Oryctolagus cuniculus RPL7 – Large ribosomal subunit protein uL30 [G1SV32]

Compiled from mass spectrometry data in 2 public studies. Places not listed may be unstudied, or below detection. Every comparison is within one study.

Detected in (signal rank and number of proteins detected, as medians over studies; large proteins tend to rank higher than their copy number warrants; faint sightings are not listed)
  liver (Oryctolagus cuniculus with Rabbit haemorrhagic disease virus)  #160 of 1200 (1 study)
  liver  #190 of 1100 (1 study)
  heart left ventricle  #590 of 4300 (1 study)